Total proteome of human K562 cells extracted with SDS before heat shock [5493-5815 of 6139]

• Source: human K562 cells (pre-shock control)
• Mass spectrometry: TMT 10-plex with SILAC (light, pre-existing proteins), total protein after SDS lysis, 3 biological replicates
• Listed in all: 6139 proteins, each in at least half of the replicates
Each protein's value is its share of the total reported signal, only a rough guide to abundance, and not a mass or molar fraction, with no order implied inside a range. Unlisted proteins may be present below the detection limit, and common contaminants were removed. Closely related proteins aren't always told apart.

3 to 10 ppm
Gene	Name
A0A087WYP2	Selenoprotein H
ABCA3	ATP-binding cassette sub-family A member 3
ABHD3	Phospholipase ABHD3
ADAM15	Disintegrin and metalloproteinase domain-containing protein 15
AGAP1	Arf-GAP with GTPase, ANK repeat and PH domain-containing protein 1
AGPAT4	1-acyl-sn-glycerol-3-phosphate acyltransferase delta
AHDC1	Transcription factor Gibbin
AMDHD2	N-acetylglucosamine-6-phosphate deacetylase
AMOTL1	Angiomotin-like protein 1
ANKRD11	Ankyrin repeat domain-containing protein 11
AP5S1	AP-5 complex subunit sigma-1
APBA3	Amyloid-beta A4 precursor protein-binding family A member 3
ARAP3	Arf-GAP with Rho-GAP domain, ANK repeat and PH domain-containing protein 3
ARHGAP27	Rho GTPase-activating protein 27
ARHGAP28	Rho GTPase-activating protein 28
ARHGEF11	Rho guanine nucleotide exchange factor 11
ARL2BP	ADP-ribosylation factor-like protein 2-binding protein
ARSA	Arylsulfatase A
ARV1	Protein ARV1
ASB6	Ankyrin repeat and SOCS box protein 6
ATF2	Cyclic AMP-dependent transcription factor ATF-2
ATM	Serine-protein kinase ATM
ATN1	Atrophin-1
B4GALT3	Beta-1,4-galactosyltransferase 3
B8ZZF3	Mediator of RNA polymerase II transcription subunit 26
BANP	Protein BANP
BET1	BET1 homolog
BLOC1S1	Biogenesis of lysosome-related organelles complex 1 subunit 1
BRD1	Bromodomain-containing protein 1
C18orf32	UPF0729 protein C18orf32
C1orf122	Uncharacterized protein C1orf122
C3orf38	Uncharacterized protein C3orf38
C5ORF24	UPF0461 protein C5orf24
C6orf47	Uncharacterized protein C6orf47
C8orf76	Uncharacterized protein C8orf76
CAMKK1	Calcium/calmodulin-dependent protein kinase kinase 1
CAMKMT	Calmodulin-lysine N-methyltransferase
CARD11	Caspase recruitment domain-containing protein 11
CASP10	Caspase-10
CBX4	E3 SUMO-protein ligase CBX4
CCDC150	Coiled-coil domain-containing protein 150
CD55	Complement decay-accelerating factor
CDC42BPG	Serine/threonine-protein kinase MRCK gamma
CDC42EP4	Cdc42 effector protein 4
CDK16	Cyclin-dependent kinase 16
CEP41	Centrosomal protein of 41 kDa
CEP83	Centrosomal protein of 83 kDa
CHD9	Chromodomain-helicase-DNA-binding protein 9
CHLSN	Protein cholesin
CHM	Rab proteins geranylgeranyltransferase component A 1
CHPT1	Cholinephosphotransferase 1
CIC	Protein capicua homolog
CINP	Cyclin-dependent kinase 2-interacting protein
CMTM6	CKLF-like MARVEL transmembrane domain-containing protein 6
COL6A3	Collagen alpha-3(VI) chain
COMMD6	COMM domain-containing protein 6
COMMD8	COMM domain-containing protein 8
COPRS	Coordinator of PRMT5 and differentiation stimulator
COQ3	Ubiquinone biosynthesis O-methyltransferase, mitochondrial
COX11	Cytochrome c oxidase assembly protein COX11, mitochondrial
CPEB4	CPEB4 protein
CPTP	Ceramide-1-phosphate transfer protein
CREG1	Protein CREG1
CSNK1G1	Casein kinase I isoform gamma-1
CTCFL	Transcriptional repressor CTCFL
CTDSP1	Carboxy-terminal domain RNA polymerase II polypeptide A small phosphatase 1
CUL7	Cullin-7
CYB561A3	Lysosomal membrane ascorbate-dependent ferrireductase CYB561A3
DAP	Death-associated protein 1
DAPK3	Death-associated protein kinase 3
DEGS1	Sphingolipid delta(4)-desaturase DES1
DESI1	Desumoylating isopeptidase 1
DGAT1	Diacylglycerol O-acyltransferase 1
DNMBP	Dynamin-binding protein
DOK1	Docking protein 1
DPP8	Dipeptidyl peptidase 8
DPY19L3	Probable C-mannosyltransferase DPY19L3
DST	Dystonin
EEF1AKMT1	EEF1A lysine methyltransferase 1
EEIG2	EEIG family member 2
EHHADH	Peroxisomal bifunctional enzyme
ENPP3	Ectonucleotide pyrophosphatase/phosphodiesterase family member 3
ERCC1	DNA excision repair protein ERCC-1
ERF	ETS domain-containing transcription factor ERF
ERICH1	Glutamate-rich protein 1
ESCO1	N-acetyltransferase ESCO1
EVL	Ena/VASP-like protein
EXT2	Exostosin-2
F10	Coagulation factor X
FAAP100	Fanconi anemia core complex-associated protein 100
FADS3	Fatty acid desaturase 3
FAM111A	Protein FAM111A
FAM118A	Protein FAM118A
FAM160A2	FTS and Hook-interacting protein
FAM195A	Protein FAM195A
FAM83H	Protein FAM83H
FAM89A	Protein FAM89A
FANCE	Fanconi anemia group E protein
FANCG	Fanconi anemia group G protein
FARP2	FERM, ARHGEF and pleckstrin domain-containing protein 2
FBXL12	F-box/LRR-repeat protein 12
FBXO18	F-box DNA helicase 1
FBXO28	F-box only protein 28
FBXO3	F-box only protein 3
FBXO38	F-box only protein 38
FCHSD1	F-BAR and double SH3 domains protein 1
FERMT2	Fermitin family homolog 2
FGFR1OP2	FGFR1 oncogene partner 2
FIG4	Polyphosphoinositide phosphatase
FKBP7	Peptidyl-prolyl cis-trans isomerase FKBP7
FKRP	Ribitol 5-phosphate transferase FKRP
FLVCR1	Choline/ethanolamine transporter FLVCR1
FLYWCH2	FLYWCH family member 2
FNIP1	Folliculin-interacting protein 1
FOXP1	Forkhead box protein P1
FXN	Frataxin, mitochondrial
GALNS	N-acetylgalactosamine-6-sulfatase
GDPGP1	GDP-D-glucose phosphorylase 1
GGNBP2	Gametogenetin-binding protein 2
GLIPR2	Golgi-associated plant pathogenesis-related protein 1
GLMP	Glycosylated lysosomal membrane protein
GLRX5	Glutaredoxin-related protein 5, mitochondrial
GLTSCR1	Glioma tumor suppressor candidate region gene 1 protein
GMEB2	Glucocorticoid modulatory element binding protein 2, isoform CRA_a
GNPTG	N-acetylglucosamine-1-phosphotransferase subunit gamma
GPBP1L1	Vasculin-like protein 1
GPSM1	G-protein-signaling modulator 1
GRAMD1A	GRAM domain-containing protein 1A
GRAMD4	GRAM domain-containing protein 4
GTPBP8	GTP-binding protein 8
HABP2	Factor VII-activating protease
HACD2	Very-long-chain (3R)-3-hydroxyacyl-CoA dehydratase 2
HEMK2	Methyltransferase HEMK2
HIF1AN	Hypoxia-inducible factor 1-alpha inhibitor
HIGD2A	HIG1 domain family member 2A, mitochondrial
HOOK2	Protein Hook homolog 2
HPS6	BLOC-2 complex member HPS6
HRC	Sarcoplasmic reticulum histidine-rich calcium-binding protein
HROB	Homologous recombination OB-fold protein
HSD17B8	(3R)-3-hydroxyacyl-CoA dehydrogenase
HSPG2	Basement membrane-specific heparan sulfate proteoglycan core protein
IKZF4	Zinc finger protein Eos
IMMP2L	Mitochondrial inner membrane protease subunit 2
IMPACT	Protein IMPACT
INO80	DNA helicase INO80
IRF2	Interferon regulatory factor 2
ISL2	Insulin gene enhancer protein ISL-2
JAK2	Tyrosine-protein kinase JAK2
KANSL2	KAT8 regulatory NSL complex subunit 2
KAZN	Kazrin
KCNAB2	Voltage-gated potassium channel subunit beta-2
KDM2B	Lysine-specific demethylase 2B
KDM4B	Lysine-specific demethylase 4B
KDM5A	Lysine-specific demethylase 5A
KDSR	3-ketodihydrosphingosine reductase
KIF1C	Kinesin-like protein KIF1C
KLHL26	Kelch-like protein 26
LDLR	Low-density lipoprotein receptor
LEF1	Lymphoid enhancer-binding factor 1
LIG4	DNA ligase
LIN54	Protein lin-54 homolog
LIX1L	LIX1-like protein
LMBRD2	G-protein coupled receptor-associated protein LMBRD2
LRP1	Prolow-density lipoprotein receptor-related protein 1
MAPKAPK5	MAP kinase-activated protein kinase 5
MARF1	Meiosis regulator and mRNA stability factor 1
MASP1	Mannan-binding lectin serine protease 1
MCEE	Methylmalonyl-CoA epimerase, mitochondrial
MCRIP1	Mapk-regulated corepressor-interacting protein 1
MED13L	Mediator of RNA polymerase II transcription subunit 13-like
MEF2D	MEF2D protein
MFSD10	Major facilitator superfamily domain-containing protein 10
MGAT1	Alpha-1,3-mannosyl-glycoprotein 2-beta-N-acetylglucosaminyltransferase
MITF	Microphthalmia-associated transcription factor
MKRN3	E3 ubiquitin-protein ligase makorin-3
MLLT10	Protein AF-10
MLYCD	Malonyl-CoA decarboxylase, mitochondrial
MPV17L2	Mpv17-like protein 2
MSL1	Male-specific lethal 1 homolog
MSRA	Mitochondrial peptide methionine sulfoxide reductase
MTERF2	Transcription termination factor 2, mitochondrial
MTFMT	Methionyl-tRNA formyltransferase, mitochondrial
MTG2	Mitochondrial ribosome-associated GTPase 2
MYBL2	Myb-related protein B
MYH1	Myosin-1
N4BP2	NEDD4-binding protein 2
NAGLU	Alpha-N-acetylglucosaminidase
NCEH1	Neutral cholesterol ester hydrolase 1
NCKAP5L	Nck-associated protein 5-like
NCKIPSD	NCK-interacting protein with SH3 domain
NDUFAF6	NADH dehydrogenase (ubiquinone) complex I, assembly factor 6
NDUFB1	NADH dehydrogenase [ubiquinone] 1 beta subcomplex subunit 1
NEBL	Nebulette
NFIA	Nuclear factor 1 A-type
NGRN	Neugrin
NIPSNAP1	Protein NipSnap homolog 1
NOCT	Nocturnin
NRDE2	Nuclear exosome regulator NRDE2
NUDT22	Nucleoside diphosphate-linked moiety X motif 22
PAGE5	P antigen family member 5
PDCD7	Programmed cell death protein 7
PDE6D	Phosphodiesterase 6D, cGMP-specific, rod, delta, isoform CRA_a
PDK1	[Pyruvate dehydrogenase (acetyl-transferring)] kinase isozyme 1, mitochondrial
PFKFB3	6-phosphofructo-2-kinase/fructose-2,6-bisphosphatase 3
PGS1	CDP-diacylglycerol--glycerol-3-phosphate 3-phosphatidyltransferase, mitochondrial
PHF1	PHD finger protein 1
PIGH	Phosphatidylinositol N-acetylglucosaminyltransferase subunit H
PLA2G15	Group XV phospholipase A2
PLEKHA2	Pleckstrin homology domain-containing family A member 2
PNKD	Probable thioesterase PNKD
PNPLA6	Patatin-like phospholipase domain-containing protein 6
PNPLA8	Calcium-independent phospholipase A2-gamma
POM121	Nuclear envelope pore membrane protein POM 121
PPFIA3	Liprin-alpha-3
PPIC	Peptidyl-prolyl cis-trans isomerase C
PPP1R3D	Protein phosphatase 1 regulatory subunit 3D
PRKX	cAMP-dependent protein kinase catalytic subunit PRKX
PROSER2	Proline and serine-rich protein 2
PSD4	PH and SEC7 domain-containing protein 4
PSMB10	Proteasome subunit beta type-10
PSMB9	Proteasome subunit beta type
PTAR1	Protein prenyltransferase alpha subunit repeat-containing protein 1
PTMA	Prothymosin alpha
PTPN18	Tyrosine-protein phosphatase non-receptor type 18
PTPN6	Tyrosine-protein phosphatase non-receptor type 6
R3HCC1L	Coiled-coil domain-containing protein R3HCC1L
R3HDM1	R3H domain-containing protein 1
RAB33B	Ras-related protein Rab-33B
RABAC1	Prenylated Rab acceptor protein 1
RAD54L2	Helicase ARIP4
RAPGEF2	Rap guanine nucleotide exchange factor 2
RASSF1	Ras association domain-containing protein 1
RBFOX2	RNA binding protein fox-1 homolog 2
RBM15B	Putative RNA-binding protein 15B
RIC8B	Synembryn-B
RIOX1	Ribosomal oxygenase 1
RMI2	RecQ-mediated genome instability protein 2
RNF31	E3 ubiquitin-protein ligase RNF31
RPLP1	Large ribosomal subunit protein P1
RUBCN	Run domain Beclin-1-interacting and cysteine-rich domain-containing protein
RUFY2	RUN and FYVE domain-containing protein 2
RXRA	Retinoic acid receptor RXR-alpha
RXRB	Retinoic acid receptor RXR-beta
SAC3D1	SAC3 domain-containing protein 1
SAGE1	Sarcoma antigen 1
SCYL3	Protein-associating with the carboxyl-terminal domain of ezrin
SELO	Selenoprotein O
SERGEF	Secretion-regulating guanine nucleotide exchange factor
SETD1B	Histone-lysine N-methyltransferase SETD1B
SFN	14-3-3 protein sigma
SH3BGR	SH3 domain-binding glutamic acid-rich protein
SHKBP1	SH3KBP1 binding protein 1, isoform CRA_c
SIK3	Serine/threonine-protein kinase SIK3
SIPA1L1	Signal-induced proliferation-associated 1-like protein 1
SLC12A9	Solute carrier family 12 member 9
SLC43A1	Large neutral amino acids transporter small subunit 3
SLC4A7	Anion exchange protein
SLC6A9	Transporter
SLF2	SMC5-SMC6 complex localization factor protein 2
SLFN14	Protein SLFN14
SMG6	Telomerase-binding protein EST1A
SNAP47	Synaptosomal-associated protein 47
SNTA1	Alpha-1-syntrophin
SNX13	Sorting nexin 13, isoform CRA_g
SNX16	Sorting nexin-16
SNX4	Sorting nexin-4
SP3	Transcription factor Sp3
SPNS1	Protein spinster homolog 1
SSNA1	Microtubule nucleation factor SSNA1
STIM2	Stromal interaction molecule 2
STK11IP	Serine/threonine-protein kinase 11-interacting protein
STK17B	Serine/threonine-protein kinase 17B
STRADA	STE20-related kinase adapter protein alpha
STX10	Syntaxin-10
STX8	Syntaxin-8
SVIP	Small VCP/p97-interacting protein
SYNJ2BP	Protein SYNJ2BP-COX16
TADA1	Transcriptional adapter 1
TAF9	Adenylate kinase isoenzyme 6
TAP2	Antigen peptide transporter 2
TBC1D17	TBC1 domain family member 17
TBC1D20	TBC1 domain family member 20
TDG	G/T mismatch-specific thymine DNA glycosylase
TDP1	Tyrosyl-DNA phosphodiesterase 1
TDRKH	Tudor and KH domain-containing protein
TEFM	Transcription elongation factor, mitochondrial
TEPSIN	AP-4 complex accessory subunit Tepsin
TGFBR3	Transforming growth factor beta receptor type 3
TIMM8A	Mitochondrial import inner membrane translocase subunit Tim8 A
TMEM161A	Transmembrane protein 161A
TMEM164	Transmembrane protein 164
TMEM201	Transmembrane protein 201
TMEM222	Chromosome 1 open reading frame 160, isoform CRA_e
TMEM237	Transmembrane protein 237
TMEM55A	Type 2 phosphatidylinositol 4,5-bisphosphate 4-phosphatase
TMLHE	Trimethyllysine dioxygenase, mitochondrial
TOM1L1	TOM1-like protein 1
TRADD	Tumor necrosis factor receptor type 1-associated DEATH domain protein
TRIM58	E3 ubiquitin-protein ligase TRIM58
TRIM59	Tripartite motif-containing protein 59
TSPAN14	Tetraspanin-14
TTC38	Tetratricopeptide repeat protein 38
TXNDC11	Thioredoxin domain-containing protein 11
UHRF2	E3 ubiquitin-protein ligase UHRF2
VIMP	Selenoprotein S
VWDE	von Willebrand factor D and EGF domain-containing protein
WDR13	WD repeat-containing protein 13
WDR53	WD repeat-containing protein 53
WDTC1	WD and tetratricopeptide repeats protein 1
WT1	Wilms tumor protein
YIF1B	Protein YIF1B
ZBTB10	Zinc finger and BTB domain-containing protein 10
ZBTB3	Zinc finger and BTB domain-containing protein 3
ZBTB7A	Zinc finger and BTB domain-containing protein 7A
ZDHHC17	Palmitoyltransferase ZDHHC17
ZDHHC20	Palmitoyltransferase
ZFPM2	Zinc finger protein ZFPM2
ZFTRAF1	Zinc finger TRAF-type-containing protein 1
ZNF148	Zinc finger protein 148
ZNF428	Zinc finger protein 428
ZNF444	Zinc finger protein 444
ZNF644	Zinc finger protein 644
ZSWIM8	Zinc finger SWIM domain-containing protein 8